**CHLRE_12g533550v5, Pyruvate kinase in Chlamydomonas reinhardtii**

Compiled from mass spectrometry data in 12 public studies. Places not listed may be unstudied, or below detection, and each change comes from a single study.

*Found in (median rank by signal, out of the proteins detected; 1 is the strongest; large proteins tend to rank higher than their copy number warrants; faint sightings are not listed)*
* cultured cells | #390 of 2600 (11 studies, middle half 260 to 510)

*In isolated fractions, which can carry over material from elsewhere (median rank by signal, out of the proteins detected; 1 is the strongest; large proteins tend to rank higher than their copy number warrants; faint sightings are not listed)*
* cultured cells, membranes | #330 of 1800 (1 study)

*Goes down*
* very low CO2 (24 h) vs high CO2, in wild type, in Chlamydomonas reinhardtii CC-4349 cells grown photoautotrophically: 1.5-fold (n=6)